Title: Mouse cerebral cortex metabolites: decapitation with cryopreservation versus focused microwave fixation

Mouse cortex was collected either after decapitation followed by dissection and freezing in liquid nitrogen (roughly 90 seconds of postmortem metabolism) or after focused microwave fixation, which stops enzyme activity within a second. Polar extracts were derivatized and analysed by gas chromatography–mass spectrometry. Differences between the two methods show how brain metabolism continues in the short interval before conventional freezing.

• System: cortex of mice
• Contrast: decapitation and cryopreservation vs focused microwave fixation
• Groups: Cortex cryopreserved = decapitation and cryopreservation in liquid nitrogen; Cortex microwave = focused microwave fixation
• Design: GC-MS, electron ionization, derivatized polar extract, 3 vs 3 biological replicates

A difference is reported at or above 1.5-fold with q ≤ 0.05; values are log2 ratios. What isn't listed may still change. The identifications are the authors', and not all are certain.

Of 56 compounds tested, 5 were higher and 3 lower in “Cortex cryopreserved” than in “Cortex microwave”.

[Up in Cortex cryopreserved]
• Fructose 6-phosphate [+2.6, 3/3 agree, q=0.0007]
• 3-Phosphoglyceric acid [+1.4, 3/3 agree, q=0.03]
• Lactic acid [+1.2, 3/3 agree, q=0.007]
• Fumaric acid [+1.2, 3/3 agree, q=0.007]
• Succinic acid [+0.8, 3/3 agree, q=0.02]

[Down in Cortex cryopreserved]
• Glucose [-5.6, 3/3 agree, q=0.0009]
• 2-Oxoglutaric acid [-4.5, 3/3 agree, q=0.007]
• Fructose [-1.7, 3/3 agree, q=0.01]

Glucose is about 47-fold lower after decapitation, and 2-oxoglutarate and fructose are also depleted. Lactate, fructose 6-phosphate, 3-phosphoglycerate, fumarate and succinate are higher. Together these point to ongoing glycolysis and a TCA cycle shifted by oxygen loss during the delay before freezing.